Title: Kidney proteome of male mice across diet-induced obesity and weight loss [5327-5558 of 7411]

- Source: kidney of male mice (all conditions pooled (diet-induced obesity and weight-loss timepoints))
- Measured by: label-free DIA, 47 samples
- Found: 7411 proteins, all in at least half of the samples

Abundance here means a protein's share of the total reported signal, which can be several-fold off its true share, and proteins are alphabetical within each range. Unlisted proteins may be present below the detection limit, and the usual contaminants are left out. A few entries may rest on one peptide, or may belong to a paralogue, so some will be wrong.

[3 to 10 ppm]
Abca9 (ATP-binding cassette sub-family A member 9); Acsl6 (Long-chain-fatty-acid--CoA ligase 6); Adgre5 (Adhesion G protein-coupled receptor E5); Adgrf5 (Adhesion G protein-coupled receptor F5); Adnp (Activity-dependent neuroprotector homeobox protein); Aftph (Aftiphilin); Aida (Axin interactor, dorsalization-associated protein); Akt1 (RAC-alpha serine/threonine-protein kinase); Alg14 (UDP-N-acetylglucosamine transferase subunit ALG14); Alox5ap (Arachidonate 5-lipoxygenase-activating protein); Ampd2 (AMP deaminase 2).
Ampd3 (AMP deaminase 3); Anapc1 (Anaphase-promoting complex subunit 1); Anapc7 (Anaphase-promoting complex subunit 7); Angel2 (Protein angel homolog 2); Ankrd13a (Ankyrin repeat domain-containing protein 13A); Ankrd28 (Serine/threonine-protein phosphatase 6 regulatory ankyrin repeat subunit A); Ap5m1 (AP-5 complex subunit mu-1); Aptx (Aprataxin); Arf2 (ADP-ribosylation factor 2); Arhgef5 (Rho guanine nucleotide exchange factor 5); Armc2 (Armadillo repeat-containing protein 2).
Armh3 (Armadillo-like helical domain-containing protein 3); Arsg (Arylsulfatase G); Asns (Asparagine synthetase [glutamine-hydrolyzing]); Aspn (Asporin); Atp7a (Copper-transporting ATPase 1); Atp9b (Probable phospholipid-transporting ATPase IIB); Atr (Serine/threonine-protein kinase ATR); Atrx (Transcriptional regulator ATRX); B4gat1 (Beta-1,4-glucuronyltransferase 1); Bap1 (Ubiquitin carboxyl-terminal hydrolase BAP1); Baz2a (Bromodomain adjacent to zinc finger domain protein 2A).
Braf (Serine/threonine-protein kinase B-raf); C1qc (Complement C1q subcomponent subunit C); C8a (Complement component C8 alpha chain); Calcoco1 (Calcium-binding and coiled-coil domain-containing protein 1); Cant1 (Soluble calcium-activated nucleotidase 1); Cass4 (Cas scaffolding protein family member 4); Cbx4 (E3 SUMO-protein ligase CBX4); Ccdc167 (Coiled-coil domain-containing protein 167); Ccdc50 (Coiled-coil domain-containing protein 50); Cd300lg (CMRF35-like molecule 9); Cd99l2 (CD99 antigen-like protein 2).
Cdc123 (Translation initiation factor eIF2 assembly protein); Cdc16 (Cell division cycle protein 16 homolog); Cdc26 (Anaphase-promoting complex subunit CDC26); Cdh13 (Cadherin-13); Cep170b (Centrosomal protein of 170 kDa protein B); Cep97 (Centrosomal protein of 97 kDa); Chia (Acidic mammalian chitinase); Chn1 (N-chimaerin); Chrac1 (Chromatin accessibility complex protein 1); Ckmt2 (Creatine kinase S-type, mitochondrial); Clcn4 (H(+)/Cl(-) exchange transporter 4).
Cldnd1 (Claudin domain-containing protein 1); Clp1 (Polyribonucleotide 5'-hydroxyl-kinase Clp1); Cnot2 (CCR4-NOT transcription complex subunit 2); Cox18 (Cytochrome c oxidase assembly protein COX18, mitochondrial); Cplx2 (Complexin-2); Crnkl1 (Crooked neck-like protein 1); Ctso (Cathepsin O); Cwc15 (Spliceosome-associated protein CWC15 homolog); Cyb5d2 (Neuferricin); D17h6s53e (Uncharacterized protein C6orf47 homolog); Dalrd3 (DALR anticodon-binding domain-containing protein 3).
Dapk2 (Death-associated protein kinase 2); Dapk3 (Death-associated protein kinase 3); Dcun1d3 (DCN1-like protein 3); Ddn (Dendrin); Ddx3y (ATP-dependent RNA helicase DDX3Y); Ddx41 (Probable ATP-dependent RNA helicase DDX41); Dennd5b (DENN domain-containing protein 5B); Dnase2 (Deoxyribonuclease-2-alpha); Dolk (Dolichol kinase); Dusp22 (Dual specificity protein phosphatase 22); Dxo (Decapping and exoribonuclease protein).
Efemp1 (EGF-containing fibulin-like extracellular matrix protein 1); Eml4 (Echinoderm microtubule-associated protein-like 4); Eno3 (Beta-enolase); Ephb4 (Ephrin type-B receptor 4); Exd2 (Exonuclease 3'-5' domain-containing protein 2); Fam171b (Protein FAM171B); Fastkd5 (FAST kinase domain-containing protein 5, mitochondrial); Fmnl3 (Formin-like protein 3); Gabarap (Gamma-aminobutyric acid receptor-associated protein); Gas6 (Growth arrest-specific protein 6); Gemin6 (Gem-associated protein 6).
Gga3 (ADP-ribosylation factor-binding protein GGA3); Gna14 (Guanine nucleotide-binding protein subunit alpha-14); Golph3l (Golgi phosphoprotein 3-like); Golt1b (Vesicle transport protein GOT1B); Gpc6 (Glypican-6); Grk2 (Beta-adrenergic receptor kinase 1); Gtf3c5 (General transcription factor 3C polypeptide 5); Herpud1 (Homocysteine-responsive endoplasmic reticulum-resident ubiquitin-like domain member 1 protein); Homer1 (Homer protein homolog 1); Hoxb8 (Homeobox protein Hox-B8); Icmt (Protein-S-isoprenylcysteine O-methyltransferase).
Igkv5-48 (Immunoglobulin kappa variable 5-48); Ints4 (Integrator complex subunit 4); Ipo11 (Importin-11); Irf2bp1 (Interferon regulatory factor 2-binding protein 1); Irf2bp2 (Interferon regulatory factor 2-binding protein 2); Itga5 (Integrin alpha-5); Itga7 (Integrin alpha-7); Jpt2 (Jupiter microtubule associated homolog 2); Kiaa2013 (Uncharacterized protein KIAA2013); Kirrel1 (Kin of IRRE-like protein 1); Klhdc10 (Kelch domain-containing protein 10).
Lipt2 (Octanoyl-[acyl-carrier-protein]:protein N-octanoyltransferase LIPT2, mitochondrial); Lmod1 (Leiomodin-1); Lrrc8c (Volume-regulated anion channel subunit LRRC8C); Maea (E3 ubiquitin-protein transferase MAEA); Map3k15 (Mitogen-activated protein kinase kinase kinase 15); Map3k2 (Mitogen-activated protein kinase kinase kinase 2); Max (Protein max); Mbd3 (Methyl-CpG-binding domain protein 3); Med16 (Mediator of RNA polymerase II transcription subunit 16); Med30 (Mediator of RNA polymerase II transcription subunit 30); Mettl15 (12S rRNA N(4)-cytidine methyltransferase METTL15).
Mfap1a/Mfap1b (Microfibrillar-associated protein 1A); Mfap5 (Microfibrillar-associated protein 5); Mgat5 (Alpha-1,6-mannosylglycoprotein 6-beta-N-acetylglucosaminyltransferase A); Mgp (Matrix Gla protein); Mib1 (E3 ubiquitin-protein ligase MIB1); Mif4gd (MIF4G domain-containing protein); Mrm1 (rRNA methyltransferase 1, mitochondrial); Mturn (Maturin); Mug2 (Murinoglobulin-2); Myct1 (Myc target protein 1); Myl11 (Myosin regulatory light chain 11).
Ndel1 (Nuclear distribution protein nudE-like 1); Ndufaf5 (Arginine-hydroxylase NDUFAF5, mitochondrial); Ngrn (Neugrin); Nhlrc1 (E3 ubiquitin-protein ligase NHLRC1); Nifk (MKI67 FHA domain-interacting nucleolar phosphoprotein); Nphp4 (Nephrocystin-4); Nrbp2 (Nuclear receptor-binding protein 2); Ormdl1 (ORM1-like protein 1); Ormdl3 (ORM1-like protein 3); Ovca2 (Esterase OVCA2); Oxr1 (Oxidation resistance protein 1).
Pacc1 (Proton-activated chloride channel); Pald1 (Paladin); Parg (Poly(ADP-ribose) glycohydrolase); Parn (Poly(A)-specific ribonuclease PARN); Parp4 (Protein mono-ADP-ribosyltransferase PARP4); Pcolce (Procollagen C-endopeptidase enhancer 1); Pdcd2l (Programmed cell death protein 2-like); Pdss2 (All trans-polyprenyl-diphosphate synthase PDSS2); Pdzd8 (PDZ domain-containing protein 8); Pes1 (Pescadillo homolog); Pfkfb2 (6-phosphofructo-2-kinase/fructose-2,6-bisphosphatase 2).
Pgs1 (CDP-diacylglycerol--glycerol-3-phosphate 3-phosphatidyltransferase, mitochondrial); Phax (Phosphorylated adapter RNA export protein); Pigo (GPI ethanolamine phosphate transferase 3, catalytic subunit); Pik3cb (Phosphatidylinositol 4,5-bisphosphate 3-kinase catalytic subunit beta isoform); Pla2g15 (Lysosomal phospholipase A and acyltransferase); Plekha2 (Pleckstrin homology domain-containing family A member 2); Plekhg5 (Pleckstrin homology domain-containing family G member 5); Plet1 (Placenta-expressed transcript 1 protein); Plscr4 (Phospholipid scramblase 4); Pnpla7 (Patatin-like phospholipase domain-containing protein 7); Ppp2r1b (Serine/threonine-protein phosphatase 2A 65 kDa regulatory subunit A beta isoform).
Prkar2b (cAMP-dependent protein kinase type II-beta regulatory subunit); Prr15 (Proline-rich protein 15); Ptprj (Receptor-type tyrosine-protein phosphatase eta); Ptpro (Receptor-type tyrosine-protein phosphatase O); Pum3 (Pumilio homolog 3); Q9D7E4 (UPF0449 protein C19orf25 homolog); Rab19 (Ras-related protein Rab-19); Rab23 (Ras-related protein Rab-23); Rab3a (Ras-related protein Rab-3A); Ralgapa1 (Ral GTPase-activating protein subunit alpha-1); Rbbp5 (Retinoblastoma-binding protein 5).
Rbm7 (RNA-binding protein 7); Rcbtb2 (RCC1 and BTB domain-containing protein 2); Rcc1l (RCC1-like G exchanging factor-like protein); Reps2 (RalBP1-associated Eps domain-containing protein 2); Rgl1 (Ral guanine nucleotide dissociation stimulator-like 1); Rictor (Rapamycin-insensitive companion of mTOR); Rin3 (Ras and Rab interactor 3); Rnpepl1 (Aminopeptidase RNPEPL1); Rpl22l1 (Ribosomal protein eL22-like 1); Rpp25l (Ribonuclease P protein subunit p25-like protein); Rrs1 (Ribosome biogenesis regulatory protein homolog).
Sall2 (Sal-like protein 2); Sdc2 (Syndecan-2); Sfr1 (Swi5-dependent recombination DNA repair protein 1 homolog); Sfrp1 (Secreted frizzled-related protein 1); Slc25a34 (Solute carrier family 25 member 34); Slc30a6 (Zinc transporter 6); Slc44a3 (Choline transporter-like protein 3); Specc1l (Cytospin-A); Spp1 (Osteopontin); Spp2 (Secreted phosphoprotein 24); Stat6 (Signal transducer and transcription activator 6).
Szrd1 (SUZ RNA-binding domain-containing); Taok3 (Serine/threonine-protein kinase TAO3); Tap1 (Antigen peptide transporter 1); Tcof1 (Treacle protein); Tdrd3 (Tudor domain-containing protein 3); Tex2 (Testis-expressed protein 2); Tgfbrap1 (Transforming growth factor-beta receptor-associated protein 1); Tgtp2/Tgtp1 (T-cell-specific guanine nucleotide triphosphate-binding protein 2); Them6 (Protein THEM6); Thrsp (Thyroid hormone-inducible hepatic protein); Tmed8 (Protein TMED8).
Tmem175 (Endosomal/lysosomal proton channel TMEM175); Tmem201 (Transmembrane protein 201); Tmem67 (Meckelin); Tmod1 (Tropomodulin-1); Triap1 (TP53-regulated inhibitor of apoptosis 1); Trmt11 (tRNA (guanine(10)-N(2))-methyltransferase TRMT11); Tsc1 (Hamartin); Tsen34 (tRNA-splicing endonuclease subunit Sen34); Ttc32 (Tetratricopeptide repeat protein 32); Ttpa (Alpha-tocopherol transfer protein); Tuba8 (Tubulin alpha-8 chain).
Tubgcp2 (Gamma-tubulin complex component 2); Ube2b (Ubiquitin-conjugating enzyme E2 B); Ube2o ((E3-independent) E2 ubiquitin-conjugating enzyme UBE2O); Ube3b (Ubiquitin-protein ligase E3B); Ubxn7 (UBX domain-containing protein 7); Vps54 (Vacuolar protein sorting-associated protein 54); Wdsub1 (WD repeat, SAM and U-box domain-containing protein 1); Xpnpep2 (Xaa-Pro aminopeptidase 2); Zdhhc17 (Palmitoyltransferase ZDHHC17); Zhx1 (Zinc fingers and homeoboxes protein 1); Znf318 (Zinc finger protein 318).
Znf593 (Zinc finger protein 593).